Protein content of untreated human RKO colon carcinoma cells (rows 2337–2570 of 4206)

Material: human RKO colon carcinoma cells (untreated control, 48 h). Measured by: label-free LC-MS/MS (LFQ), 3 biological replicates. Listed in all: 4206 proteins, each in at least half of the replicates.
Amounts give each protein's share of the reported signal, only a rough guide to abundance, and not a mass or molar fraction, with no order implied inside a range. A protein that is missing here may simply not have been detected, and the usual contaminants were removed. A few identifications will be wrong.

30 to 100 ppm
{"Gene": "ARMT1", "Name": "Damage-control phosphatase ARMT1"}
{"Gene": "ATP5F1E/ATP5F1EP2", "Name": "ATP synthase F(1) complex subunit epsilon, mitochondrial"}
{"Gene": "ATXN10", "Name": "Ataxin-10"}
{"Gene": "DENND4C", "Name": "DENN domain-containing protein 4C"}
{"Gene": "EBP", "Name": "3-beta-hydroxysteroid-Delta(8),Delta(7)-isomerase"}
{"Gene": "HTATIP2", "Name": "Protein HTATIP2"}
{"Gene": "MPI", "Name": "Mannose-6-phosphate isomerase"}
{"Gene": "NDUFS6", "Name": "NADH dehydrogenase [ubiquinone] iron-sulfur protein 6, mitochondrial"}
{"Gene": "OVCA2", "Name": "Esterase OVCA2"}
{"Gene": "QTRT2", "Name": "Queuine tRNA-ribosyltransferase accessory subunit 2"}
{"Gene": "RAD50", "Name": "DNA repair protein RAD50"}
{"Gene": "TBC1D9B", "Name": "TBC1 domain family member 9B"}
{"Gene": "WAPL", "Name": "Wings apart-like protein homolog"}

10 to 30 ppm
{"Gene": "AAGAB", "Protein": "Alpha- and gamma-adaptin-binding protein p34"}
{"Gene": "ADGRE5", "Protein": "Adhesion G protein-coupled receptor E5"}
{"Gene": "AGMAT", "Protein": "Guanidino acid hydrolase, mitochondrial"}
{"Gene": "ALDH4A1", "Protein": "Delta-1-pyrroline-5-carboxylate dehydrogenase, mitochondrial"}
{"Gene": "ALKBH5", "Protein": "RNA demethylase ALKBH5"}
{"Gene": "AMPD2", "Protein": "AMP deaminase 2"}
{"Gene": "ANAPC7", "Protein": "Anaphase-promoting complex subunit 7"}
{"Gene": "ANLN", "Protein": "Anillin"}
{"Gene": "AP3M1", "Protein": "AP-3 complex subunit mu-1"}
{"Gene": "APC", "Protein": "Adenomatous polyposis coli protein"}
{"Gene": "ARFGAP1", "Protein": "ADP-ribosylation factor GTPase-activating protein 1"}
{"Gene": "ARIH1", "Protein": "E3 ubiquitin-protein ligase ARIH1"}
{"Gene": "ARK2N", "Protein": "Protein ARK2N"}
{"Gene": "ARRB1", "Protein": "Beta-arrestin-1"}
{"Gene": "ATG7", "Protein": "Ubiquitin-like modifier-activating enzyme ATG7"}
{"Gene": "ATP6V1D", "Protein": "V-type proton ATPase subunit D"}
{"Gene": "ATP6V1G1", "Protein": "V-type proton ATPase subunit G 1"}
{"Gene": "ATP6V1H", "Protein": "V-type proton ATPase subunit H"}
{"Gene": "AUP1", "Protein": "Lipid droplet-regulating VLDL assembly factor AUP1"}
{"Gene": "BAZ1A", "Protein": "Bromodomain adjacent to zinc finger domain protein 1A"}
{"Gene": "BCL2L13", "Protein": "Bcl-2-like protein 13"}
{"Gene": "BRD4", "Protein": "Bromodomain-containing protein 4"}
{"Gene": "BSDC1", "Protein": "BSD domain-containing protein 1"}
{"Gene": "C11orf54", "Protein": "Ester hydrolase C11orf54"}
{"Gene": "CAB39", "Protein": "Calcium-binding protein 39"}
{"Gene": "CADM1", "Protein": "Cell adhesion molecule 1"}
{"Gene": "CAMK1", "Protein": "Calcium/calmodulin-dependent protein kinase type 1"}
{"Gene": "CAMK2G", "Protein": "Calcium/calmodulin-dependent protein kinase type II subunit gamma"}
{"Gene": "CASP4", "Protein": "Caspase-4"}
{"Gene": "CAV1", "Protein": "Caveolin-1"}
{"Gene": "CBFB", "Protein": "Core-binding factor subunit beta"}
{"Gene": "CBL", "Protein": "E3 ubiquitin-protein ligase CBL"}
{"Gene": "CCDC43", "Protein": "Coiled-coil domain-containing protein 43"}
{"Gene": "CCNT1", "Protein": "Cyclin-T1"}
{"Gene": "CD9", "Protein": "CD9 antigen"}
{"Gene": "CDC20", "Protein": "Cell division cycle protein 20 homolog"}
{"Gene": "CDCA8", "Protein": "Borealin"}
{"Gene": "CDK12", "Protein": "Cyclin-dependent kinase 12"}
{"Gene": "CDK5RAP3", "Protein": "CDK5 regulatory subunit-associated protein 3"}
{"Gene": "CDK9", "Protein": "Cyclin-dependent kinase 9"}
{"Gene": "CDKN2AIPNL", "Protein": "CDKN2AIP N-terminal-like protein"}
{"Gene": "CEP97", "Protein": "Centrosomal protein of 97 kDa"}
{"Gene": "CERS2", "Protein": "Ceramide synthase 2"}
{"Gene": "CHTF18", "Protein": "Chromosome transmission fidelity protein 18 homolog"}
{"Gene": "CIP2A", "Protein": "Protein CIP2A"}
{"Gene": "CLASP2", "Protein": "CLIP-associating protein 2"}
{"Gene": "CNOT7", "Protein": "CCR4-NOT transcription complex subunit 7"}
{"Gene": "COG2", "Protein": "Conserved oligomeric Golgi complex subunit 2"}
{"Gene": "COG5", "Protein": "Conserved oligomeric Golgi complex subunit 5"}
{"Gene": "COMMD2", "Protein": "COMM domain-containing protein 2"}
{"Gene": "CORO7", "Protein": "Coronin-7"}
{"Gene": "COX20", "Protein": "Cytochrome c oxidase assembly protein COX20, mitochondrial"}
{"Gene": "CPSF3", "Protein": "Cleavage and polyadenylation specificity factor subunit 3"}
{"Gene": "CRABP2", "Protein": "Cellular retinoic acid-binding protein 2"}
{"Gene": "CSRP2", "Protein": "Cysteine and glycine-rich protein 2"}
{"Gene": "CSTF1", "Protein": "Cleavage stimulation factor subunit 1"}
{"Gene": "CTPS2", "Protein": "CTP synthase 2"}
{"Gene": "CTSL", "Protein": "Procathepsin L"}
{"Gene": "CUSTOS", "Protein": "Protein CUSTOS"}
{"Gene": "CWF19L1", "Protein": "CWF19-like protein 1"}
{"Gene": "DCAF1", "Protein": "DDB1- and CUL4-associated factor 1"}
{"Gene": "DCAF13", "Protein": "DDB1- and CUL4-associated factor 13"}
{"Gene": "DDAH2", "Protein": "Putative hydrolase DDAH2"}
{"Gene": "DNAH5", "Protein": "Dynein axonemal heavy chain 5"}
{"Gene": "DNAJC17", "Protein": "DnaJ homolog subfamily C member 17"}
{"Gene": "DPF2", "Protein": "Zinc finger protein ubi-d4"}
{"Gene": "DPH5", "Protein": "Diphthine methyl ester synthase"}
{"Gene": "DPM1", "Protein": "Dolichol-phosphate mannosyltransferase subunit 1"}
{"Gene": "DRAP1", "Protein": "Dr1-associated corepressor"}
{"Gene": "EMC2", "Protein": "ER membrane protein complex subunit 2"}
{"Gene": "ESYT2", "Protein": "Extended synaptotagmin-2"}
{"Gene": "FAF1", "Protein": "FAS-associated factor 1"}
{"Gene": "FAM114A1", "Protein": "Protein NOXP20"}
{"Gene": "FECH", "Protein": "Ferrochelatase, mitochondrial"}
{"Gene": "FMR1", "Protein": "Fragile X messenger ribonucleoprotein 1"}
{"Gene": "FN3KRP", "Protein": "Ketosamine-3-kinase"}
{"Gene": "FNDC3A", "Protein": "Fibronectin type-III domain-containing protein 3A"}
{"Gene": "GATD1", "Protein": "Glutamine amidotransferase-like class 1 domain-containing protein 1"}
{"Gene": "GLUL", "Protein": "Glutamine synthetase"}
{"Gene": "GLYR1", "Protein": "Cytokine-like nuclear factor N-PAC"}
{"Gene": "GMPPB", "Protein": "Mannose-1-phosphate guanylyltransferase catalytic subunit beta"}
{"Gene": "GOPC", "Protein": "Golgi-associated PDZ and coiled-coil motif-containing protein"}
{"Gene": "GPT2", "Protein": "Alanine aminotransferase 2"}
{"Gene": "GPX1", "Protein": "Glutathione peroxidase 1"}
{"Gene": "GSK3A", "Protein": "Glycogen synthase kinase-3 alpha"}
{"Gene": "GUK1", "Protein": "Guanylate kinase"}
{"Gene": "HINT2", "Protein": "Adenosine 5'-monophosphoramidase HINT2"}
{"Gene": "HIP1", "Protein": "Huntingtin-interacting protein 1"}
{"Gene": "HMOX1", "Protein": "Heme oxygenase 1"}
{"Gene": "HNRNPLL", "Protein": "Heterogeneous nuclear ribonucleoprotein L-like"}
{"Gene": "HPF1", "Protein": "Histone PARylation factor 1"}
{"Gene": "HSD17B11", "Protein": "Estradiol 17-beta-dehydrogenase 11"}
{"Gene": "HSPA13", "Protein": "Heat shock 70 kDa protein 13"}
{"Gene": "HTRA2", "Protein": "Serine protease HTRA2, mitochondrial"}
{"Gene": "IGF2R", "Protein": "Cation-independent mannose-6-phosphate receptor"}
{"Gene": "IRF2BP2", "Protein": "Interferon regulatory factor 2-binding protein 2"}
{"Gene": "KDM1A", "Protein": "Lysine-specific histone demethylase 1A"}
{"Gene": "KIF22", "Protein": "Kinesin-like protein KIF22"}
{"Gene": "KIFC1", "Protein": "Kinesin-like protein KIFC1"}
{"Gene": "L2HGDH", "Protein": "L-2-hydroxyglutarate dehydrogenase, mitochondrial"}
{"Gene": "LAMP2", "Protein": "Lysosome-associated membrane glycoprotein 2"}
{"Gene": "LEMD3", "Protein": "Inner nuclear membrane protein Man1"}
{"Gene": "LRRC57", "Protein": "Leucine-rich repeat-containing protein 57"}
{"Gene": "LSM12", "Protein": "Protein LSM12"}
{"Gene": "MAGT1", "Protein": "Dolichyl-diphosphooligosaccharide--protein glycosyltransferase subunit MAGT1"}
{"Gene": "MAP2K2", "Protein": "Dual specificity mitogen-activated protein kinase kinase 2"}
{"Gene": "MAP2K3", "Protein": "Dual specificity mitogen-activated protein kinase kinase 3"}
{"Gene": "MAPK3", "Protein": "Mitogen-activated protein kinase 3"}
{"Gene": "MED1", "Protein": "Mediator of RNA polymerase II transcription subunit 1"}
{"Gene": "MED24", "Protein": "Mediator of RNA polymerase II transcription subunit 24"}
{"Gene": "METTL15/METTL15P1", "Protein": "12S rRNA N(4)-cytidine methyltransferase METTL15"}
{"Gene": "MGMT", "Protein": "Methylated-DNA--protein-cysteine methyltransferase"}
{"Gene": "MICOS13", "Protein": "MICOS complex subunit MIC13"}
{"Gene": "MIPEP", "Protein": "Mitochondrial intermediate peptidase"}
{"Gene": "MORC3", "Protein": "MORC family CW-type zinc finger protein 3"}
{"Gene": "MPRIP", "Protein": "Myosin phosphatase Rho-interacting protein"}
{"Gene": "MRPL28", "Protein": "Large ribosomal subunit protein bL28m"}
{"Gene": "MRPL3", "Protein": "Large ribosomal subunit protein uL3m"}
{"Gene": "MRPL41", "Protein": "Large ribosomal subunit protein mL41"}
{"Gene": "MRPL45", "Protein": "Large ribosomal subunit protein mL45"}
{"Gene": "MRPL46", "Protein": "Large ribosomal subunit protein mL46"}
{"Gene": "MRPS18B", "Protein": "Small ribosomal subunit protein mS40"}
{"Gene": "MRPS25", "Protein": "Small ribosomal subunit protein mS25"}
{"Gene": "MRPS26", "Protein": "Small ribosomal subunit protein mS26"}
{"Gene": "MVD", "Protein": "Diphosphomevalonate decarboxylase"}
{"Gene": "MYO6", "Protein": "Unconventional myosin-VI"}
{"Gene": "NACC1", "Protein": "Nucleus accumbens-associated protein 1"}
{"Gene": "NAGK", "Protein": "N-acetyl-D-glucosamine kinase"}
{"Gene": "NAPG", "Protein": "Gamma-soluble NSF attachment protein"}
{"Gene": "NDUFAF3", "Protein": "NADH dehydrogenase [ubiquinone] 1 alpha subcomplex assembly factor 3"}
{"Gene": "NDUFB11", "Protein": "NADH dehydrogenase [ubiquinone] 1 beta subcomplex subunit 11, mitochondrial"}
{"Gene": "NDUFS5", "Protein": "NADH dehydrogenase [ubiquinone] iron-sulfur protein 5"}
{"Gene": "NFXL1", "Protein": "NF-X1-type zinc finger protein NFXL1"}
{"Gene": "NHERF2", "Protein": "Na(+)/H(+) exchange regulatory cofactor NHE-RF2"}
{"Gene": "NOL7", "Protein": "U3 small nucleolar RNA-associated protein NOL7"}
{"Gene": "NPC1", "Protein": "NPC intracellular cholesterol transporter 1"}
{"Gene": "NSUN5", "Protein": "28S rRNA (cytosine-C(5))-methyltransferase"}
{"Gene": "NT5C3A", "Protein": "Cytosolic 5'-nucleotidase 3A"}
{"Gene": "NUBP1", "Protein": "Cytosolic Fe-S cluster assembly factor NUBP1"}
{"Gene": "NUDT19", "Protein": "Acyl-coenzyme A diphosphatase NUDT19"}
{"Gene": "OCLN", "Protein": "Occludin"}
{"Gene": "P3H1", "Protein": "Prolyl 3-hydroxylase 1"}
{"Gene": "PAIP1", "Protein": "Polyadenylate-binding protein-interacting protein 1"}
{"Gene": "PDCD10", "Protein": "Programmed cell death protein 10"}
{"Gene": "PDCD4", "Protein": "Programmed cell death protein 4"}
{"Gene": "PDCL3", "Protein": "Phosducin-like protein 3"}
{"Gene": "PEX14", "Protein": "Peroxisomal membrane protein PEX14"}
{"Gene": "PHAX", "Protein": "Phosphorylated adapter RNA export protein"}
{"Gene": "PIH1D1", "Protein": "PIH1 domain-containing protein 1"}
{"Gene": "PITHD1", "Protein": "PITH domain-containing protein 1"}
{"Gene": "PKN2", "Protein": "Serine/threonine-protein kinase N2"}
{"Gene": "PKP2", "Protein": "Plakophilin-2"}
{"Gene": "POLE", "Protein": "DNA polymerase epsilon catalytic subunit A"}
{"Gene": "PPAN", "Protein": "Suppressor of SWI4 1 homolog"}
{"Gene": "PPIG", "Protein": "Peptidyl-prolyl cis-trans isomerase G"}
{"Gene": "PPIL3", "Protein": "Peptidyl-prolyl cis-trans isomerase-like 3"}
{"Gene": "PRC1", "Protein": "Protein regulator of cytokinesis 1"}
{"Gene": "PREB", "Protein": "Guanine nucleotide-exchange factor SEC12"}
{"Gene": "PSMD9", "Protein": "26S proteasome non-ATPase regulatory subunit 9"}
{"Gene": "PSMF1", "Protein": "Proteasome inhibitor PI31 subunit"}
{"Gene": "PVR", "Protein": "Poliovirus receptor"}
{"Gene": "QNG1", "Protein": "Queuosine 5'-phosphate N-glycosylase/hydrolase"}
{"Gene": "QTRT1", "Protein": "Queuine tRNA-ribosyltransferase catalytic subunit 1"}
{"Gene": "RAB13", "Protein": "Ras-related protein Rab-13"}
{"Gene": "RAB3GAP1", "Protein": "Rab3 GTPase-activating protein catalytic subunit"}
{"Gene": "RAB5B", "Protein": "Ras-related protein Rab-5B"}
{"Gene": "RABGGTA", "Protein": "Geranylgeranyl transferase type-2 subunit alpha"}
{"Gene": "RAD23A", "Protein": "UV excision repair protein RAD23 homolog A"}
{"Gene": "RANBP9", "Protein": "Ran-binding protein 9"}
{"Gene": "RBM7", "Protein": "RNA-binding protein 7"}
{"Gene": "RDH11", "Protein": "Retinol dehydrogenase 11"}
{"Gene": "REPS1", "Protein": "RalBP1-associated Eps domain-containing protein 1"}
{"Gene": "RIOK1", "Protein": "Serine/threonine-protein kinase RIO1"}
{"Gene": "RIOK2", "Protein": "Serine/threonine-protein kinase RIO2"}
{"Gene": "RPL7L1", "Protein": "Ribosomal protein uL30-like"}
{"Gene": "RPP25", "Protein": "Ribonuclease P protein subunit p25"}
{"Gene": "RPUSD2", "Protein": "Pseudouridylate synthase RPUSD2"}
{"Gene": "RRAS2", "Protein": "Ras-related protein R-Ras2"}
{"Gene": "RRP15", "Protein": "RRP15-like protein"}
{"Gene": "SCD", "Protein": "Stearoyl-CoA desaturase"}
{"Gene": "SDSL", "Protein": "Serine dehydratase-like"}
{"Gene": "SEC63", "Protein": "Translocation protein SEC63 homolog"}
{"Gene": "SENP3", "Protein": "Sentrin-specific protease 3"}
{"Gene": "SFXN3", "Protein": "Sideroflexin-3"}
{"Gene": "SHMT1", "Protein": "Serine hydroxymethyltransferase, cytosolic"}
{"Gene": "SHPK", "Protein": "Sedoheptulokinase"}
{"Gene": "SKP2", "Protein": "S-phase kinase-associated protein 2"}
{"Gene": "SLC4A7", "Protein": "Sodium bicarbonate cotransporter 3"}
{"Gene": "SMARCAD1", "Protein": "SWI/SNF-related matrix-associated actin-dependent regulator of chromatin subfamily A containing DEAD/H box 1"}
{"Gene": "STIM1", "Protein": "Stromal interaction molecule 1"}
{"Gene": "STT3B", "Protein": "Dolichyl-diphosphooligosaccharide--protein glycosyltransferase subunit STT3B"}
{"Gene": "SUCLG2", "Protein": "Succinate--CoA ligase [GDP-forming] subunit beta, mitochondrial"}
{"Gene": "SUN2", "Protein": "SUN domain-containing protein 2"}
{"Gene": "TAB1", "Protein": "TGF-beta-activated kinase 1 and MAP3K7-binding protein 1"}
{"Gene": "TAP2", "Protein": "Antigen peptide transporter 2"}
{"Gene": "TAX1BP3", "Protein": "Tax1-binding protein 3"}
{"Gene": "TBL1XR1", "Protein": "F-box-like/WD repeat-containing protein TBL1XR1"}
{"Gene": "TELO2", "Protein": "Telomere length regulation protein TEL2 homolog"}
{"Gene": "THOC6", "Protein": "THO complex subunit 6"}
{"Gene": "TIMELESS", "Protein": "Protein timeless homolog"}
{"Gene": "TMA16", "Protein": "Translation machinery-associated protein 16"}
{"Gene": "TMEM165", "Protein": "Putative divalent cation/proton antiporter TMEM165"}
{"Gene": "TNKS1BP1", "Protein": "182 kDa tankyrase-1-binding protein"}
{"Gene": "TOM1", "Protein": "Target of Myb1 membrane trafficking protein"}
{"Gene": "TOMM7", "Protein": "Mitochondrial import receptor subunit TOM7 homolog"}
{"Gene": "TPRKB", "Protein": "EKC/KEOPS complex subunit TPRKB"}
{"Gene": "TRA2A", "Protein": "Transformer-2 protein homolog alpha"}
{"Gene": "TRAPPC3", "Protein": "Trafficking protein particle complex subunit 3"}
{"Gene": "TRIM56", "Protein": "E3 ubiquitin-protein ligase TRIM56"}
{"Gene": "UBE2G2", "Protein": "Ubiquitin-conjugating enzyme E2 G2"}
{"Gene": "UQCR10", "Protein": "Cytochrome b-c1 complex subunit 9"}
{"Gene": "VPS25", "Protein": "Vacuolar protein-sorting-associated protein 25"}
{"Gene": "WAC", "Protein": "WW domain-containing adapter protein with coiled-coil"}
{"Gene": "WASHC5", "Protein": "WASH complex subunit 5"}
{"Gene": "WBP2", "Protein": "WW domain-binding protein 2"}
{"Gene": "WRNIP1", "Protein": "ATPase WRNIP1"}
{"Gene": "XPNPEP3", "Protein": "Xaa-Pro aminopeptidase 3"}
{"Gene": "XPOT", "Protein": "Exportin-T"}
{"Gene": "XRCC1", "Protein": "DNA repair protein XRCC1"}
{"Gene": "YY1", "Protein": "Transcriptional repressor protein YY1"}
{"Gene": "ZCCHC8", "Protein": "Zinc finger CCHC domain-containing protein 8"}